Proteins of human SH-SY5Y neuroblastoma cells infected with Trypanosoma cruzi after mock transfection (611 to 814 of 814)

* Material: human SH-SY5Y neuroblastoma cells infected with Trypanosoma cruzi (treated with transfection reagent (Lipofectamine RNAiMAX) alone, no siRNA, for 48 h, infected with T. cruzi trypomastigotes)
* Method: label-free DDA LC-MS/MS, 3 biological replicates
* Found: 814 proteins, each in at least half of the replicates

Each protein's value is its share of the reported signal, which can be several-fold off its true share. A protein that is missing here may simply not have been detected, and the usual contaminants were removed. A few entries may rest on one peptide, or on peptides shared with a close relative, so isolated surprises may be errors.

611. CALR [P27797]; 85 ppm
612. CNDP2 [Q96KP4]; 84 ppm
613. ARPC5L [Q9BPX5]; 84 ppm
614. AP3B1 [O00203]; 83 ppm
615. NMT1 [P30419]; 83 ppm
616. TOMM22 [Q9NS69]; 82 ppm
617. UCHL3 [P15374]; 82 ppm
618. PYGL [P06737]; 82 ppm
619. SFN [P31947]; 82 ppm
620. SF3B5 [Q9BWJ5]; 82 ppm
621. MACROH2A1 [O75367]; 82 ppm
622. RBM14 [Q96PK6]; 81 ppm
623. PAFAH1B1 [P43034]; 81 ppm
624. HNRNPUL1 [Q9BUJ2]; 80 ppm
625. PNN [Q9H307]; 80 ppm
626. FUBP3 [Q96I24]; 80 ppm
627. PFKM [P08237]; 79 ppm
628. S100A11 [P31949]; 79 ppm
629. ENO2 [P09104]; 79 ppm
630. GRHPR [Q9UBQ7]; 78 ppm
631. CDV3 [Q9UKY7]; 77 ppm
632. ETHE1 [O95571]; 77 ppm
633. CAND1 [Q86VP6]; 77 ppm
634. NASP [P49321]; 76 ppm
635. IDH1 [O75874]; 76 ppm
636. CKAP5 [Q14008]; 75 ppm
637. YTHDF2 [Q9Y5A9]; 75 ppm
638. ARPC1B [O15143]; 75 ppm
639. ATP6V1B2 [P21281]; 75 ppm
640. TAF15 [Q92804]; 75 ppm
641. CMPK1 [P30085]; 75 ppm
642. RBX1 [P62877]; 74 ppm
643. AKR7A2 [O43488]; 74 ppm
644. RPRD1B [Q9NQG5]; 74 ppm
645. EZR [P15311]; 74 ppm
646. SRRT [Q9BXP5]; 72 ppm
647. PCMT1 [P22061]; 72 ppm
648. ARFGAP1 [Q8N6T3]; 72 ppm
649. G3BP1 [Q13283]; 72 ppm
650. RAB14 [P61106]; 71 ppm
651. YWHAG [P61981]; 71 ppm
652. UQCRH [P07919]; 71 ppm
653. DLAT [P10515]; 70 ppm
654. SEPTIN9 [Q9UHD8]; 70 ppm
655. HNRNPA3 [P51991]; 70 ppm
656. HYOU1 [Q9Y4L1]; 69 ppm
657. PSMC1 [P62191]; 68 ppm
658. STAT1 [P42224]; 68 ppm
659. YBX3 [P16989]; 68 ppm
660. GCN1 [Q92616]; 67 ppm
661. TBCB [Q99426]; 67 ppm
662. CD109 [Q6YHK3]; 66 ppm
663. ERLIN1 [O75477]; 66 ppm
664. AGPS [O00116]; 65 ppm
665. UQCRFS1P1 [P0C7P4]; 65 ppm, detected in 2 of 3
666. HDLBP [Q00341]; 65 ppm
667. TFRC [P02786]; 64 ppm
668. LRRC47 [Q8N1G4]; 64 ppm
669. COMT [P21964]; 64 ppm
670. NTMT1 [Q9BV86]; 64 ppm
671. TMEM33 [P57088]; 64 ppm
672. POLR1G [O15446]; 63 ppm
673. COPS8 [Q99627]; 63 ppm
674. FABP5 [Q01469]; 63 ppm
675. PSMB5 [P28074]; 62 ppm
676. SHPK [Q9UHJ6]; 62 ppm
677. PLOD3 [O60568]; 62 ppm
678. SGTA [O43765]; 61 ppm
679. THRAP3 [Q9Y2W1]; 61 ppm
680. WARS1 [P23381]; 61 ppm
681. RECQL [P46063]; 60 ppm
682. SRSF10 [O75494]; 60 ppm
683. PFDN5 [Q99471]; 60 ppm
684. CAVIN1 [Q6NZI2]; 60 ppm
685. SSBP1 [Q04837]; 59 ppm
686. ALDOC [P09972]; 59 ppm
687. NCKAP1 [Q9Y2A7]; 59 ppm
688. ETFA [P13804]; 59 ppm
689. PCBD1 [P61457]; 59 ppm
690. PRPF31 [Q8WWY3]; 59 ppm
691. LAP3 [P28838]; 58 ppm
692. SRSF11 [Q05519]; 58 ppm
693. CS [O75390]; 57 ppm
694. ACAT1 [P24752]; 57 ppm
695. SNX2 [O60749]; 57 ppm, detected in 2 of 3
696. SCAMP3 [O14828]; 57 ppm
697. EHD4 [Q9H223]; 57 ppm
698. BID [P55957]; 56 ppm
699. ZNF207 [O43670]; 56 ppm
700. LSM5 [Q9Y4Y9]; 56 ppm
701. RBM4 [Q9BWF3]; 56 ppm
702. NIPSNAP2 [O75323]; 56 ppm
703. SMARCE1 [Q969G3]; 55 ppm
704. CYC1 [P08574]; 55 ppm
705. ST13 [P50502]; 54 ppm
706. DDX47 [Q9H0S4]; 54 ppm
707. BUB3 [O43684]; 54 ppm
708. PSMB1 [P20618]; 53 ppm
709. UROD [P06132]; 53 ppm
710. STUB1 [Q9UNE7]; 53 ppm
711. UBAP2L [Q14157]; 53 ppm
712. UNC45A [Q9H3U1]; 53 ppm
713. RAB13 [P51153]; 53 ppm
714. CLPP [Q16740]; 53 ppm
715. EGFR [P00533]; 52 ppm
716. SEC24C [P53992]; 52 ppm
717. DEK [P35659]; 52 ppm
718. RBMX [P38159]; 52 ppm
719. TPM1 [P09493]; 52 ppm
720. MYH10 [P35580]; 51 ppm
721. ELOVL5 [Q9NYP7]; 51 ppm
722. SON [P18583]; 51 ppm
723. DDX27 [Q96GQ7]; 51 ppm
724. TSR1 [Q2NL82]; 50 ppm
725. HSDL2 [Q6YN16]; 49 ppm
726. CFL2 [Q9Y281]; 49 ppm
727. AKR1B1 [P15121]; 49 ppm
728. ALDH18A1 [P54886]; 49 ppm
729. RNPS1 [Q15287]; 49 ppm
730. PMPCA [Q10713]; 48 ppm
731. DDX25 [Q9UHL0]; 48 ppm
732. USP9X [Q93008]; 48 ppm
733. DOCK7 [Q96N67]; 48 ppm
734. MMS19 [Q96T76]; 48 ppm
735. RPE [Q96AT9]; 48 ppm
736. DNAJA1 [P31689]; 48 ppm
737. IMPA1 [P29218]; 48 ppm
738. SCAMP4 [Q969E2]; 47 ppm, detected in 2 of 3
739. RANBP2 [P49792]; 47 ppm
740. G6PD [P11413]; 47 ppm
741. P4HA1 [P13674]; 46 ppm
742. KPNA5 [O15131]; 46 ppm
743. RNMT [O43148]; 46 ppm
744. SNRPD1 [P62314]; 46 ppm
745. RNF114 [Q9Y508]; 46 ppm
746. LTA4H [P09960]; 46 ppm
747. SUB1 [P53999]; 46 ppm
748. TMED9 [Q9BVK6]; 44 ppm
749. GNPNAT1 [Q96EK6]; 44 ppm
750. POLR2E [P19388]; 44 ppm
751. TRMT112 [Q9UI30]; 43 ppm
752. SMC1A [Q14683]; 43 ppm
753. ADSL [P30566]; 43 ppm
754. SLC25A11 [Q02978]; 43 ppm
755. LSM2 [Q9Y333]; 42 ppm
756. SMC3 [Q9UQE7]; 41 ppm
757. RAB3GAP2 [Q9H2M9]; 41 ppm
758. SNRPA1 [P09661]; 40 ppm
759. RAB21 [Q9UL25]; 40 ppm
760. CSNK2B [P67870]; 39 ppm
761. CAPG [P40121]; 38 ppm
762. LMNB1 [P20700]; 38 ppm
763. TOP2A [P11388]; 38 ppm
764. RAE1 [P78406]; 37 ppm
765. PREP [P48147]; 36 ppm
766. ECPAS [Q5VYK3]; 36 ppm
767. VTA1 [Q9NP79]; 36 ppm
768. SLC25A13 [Q9UJS0]; 35 ppm
769. CPSF6 [Q16630]; 35 ppm
770. TIGAR [Q9NQ88]; 35 ppm
771. TIMM13 [Q9Y5L4]; 35 ppm
772. OGA [O60502]; 35 ppm
773. PITRM1 [Q5JRX3]; 35 ppm
774. TOMM34 [Q15785]; 35 ppm
775. NIT2 [Q9NQR4]; 34 ppm
776. M6PR [P20645]; 34 ppm
777. SARS1 [P49591]; 33 ppm
778. HSPA4L [O95757]; 33 ppm
779. PTPN1 [P18031]; 33 ppm
780. UBE2V2 [Q15819]; 33 ppm
781. MARCKSL1 [P49006]; 33 ppm
782. NAP1L4 [Q99733]; 33 ppm
783. MRPL12 [P52815]; 33 ppm, detected in 2 of 3
784. ABI1 [Q8IZP0]; 32 ppm
785. SRSF2 [Q01130]; 32 ppm
786. NUP107 [P57740]; 32 ppm
787. LARP1 [Q6PKG0]; 31 ppm
788. SRP68 [Q9UHB9]; 30 ppm
789. LLGL1 [Q15334]; 30 ppm
790. NUP35 [Q8NFH5]; 30 ppm
791. CUL2 [Q13617]; 29 ppm
792. CD59 [P13987]; 28 ppm
793. SEC13 [P55735]; 28 ppm
794. TSFM [P43897]; 27 ppm
795. IGFBP7 [Q16270]; 26 ppm
796. PFN2 [P35080]; 26 ppm
797. MYADM [Q96S97]; 26 ppm
798. SQSTM1 [Q13501]; 25 ppm
799. CLTA [P09496]; 25 ppm, detected in 2 of 3
800. MTPN [P58546]; 25 ppm, detected in 2 of 3
801. PPL [O60437]; 24 ppm
802. MSH2 [P43246]; 24 ppm
803. PSMB4 [P28070]; 24 ppm
804. SF3B1 [O75533]; 23 ppm
805. COPB1 [P53618]; 22 ppm, detected in 2 of 3
806. RAB35 [Q15286]; 22 ppm
807. STK24 [Q9Y6E0]; 21 ppm, detected in 2 of 3
808. SSB [P05455]; 20 ppm
809. SNX9 [Q9Y5X1]; 19 ppm
810. CCNB1 [P14635]; 17 ppm
811. DTD1 [Q8TEA8]; 17 ppm
812. DMBT1 [Q9UGM3]; 12 ppm
813. ICAM1 [P05362]; 7 ppm
814. ZC3H13 [Q5T200]; 3.8 ppm, detected in 2 of 3